== RAP2C, RAP2C, member of RAS oncogene family in Canis lupus ==

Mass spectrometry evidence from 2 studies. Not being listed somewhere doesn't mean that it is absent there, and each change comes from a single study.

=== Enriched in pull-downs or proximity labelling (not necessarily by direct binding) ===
  claudin 10b pull-down vs GFP alone, in anti-GFP pull-downs from MDCK-C7 cells expressing tagged human claudins or GFP: 3.6-fold (n=4)
  claudin 12 pull-down vs GFP alone, in anti-GFP pull-downs from MDCK-C7 cells expressing tagged human claudins or GFP: quantified only in Claudin 12 (n=4)
  claudin 5 pull-down vs GFP alone, in anti-GFP pull-downs from MDCK-C7 cells expressing tagged human claudins or GFP: quantified only in Claudin 5 (n=4)
  Pals1-APEX2-EGFP with H2O2 (0 min) vs no-peroxide control, in streptavidin pull-downs of APEX2 proximity-labelled proteins from MDCK-II cells: quantified only in Pals1 0 min (n=3)
  Pals1-APEX2-EGFP (0 min) vs NES-APEX2 control, in streptavidin pull-downs of APEX2 proximity-labelled proteins from MDCK-II cells: 3.3-fold (n=4)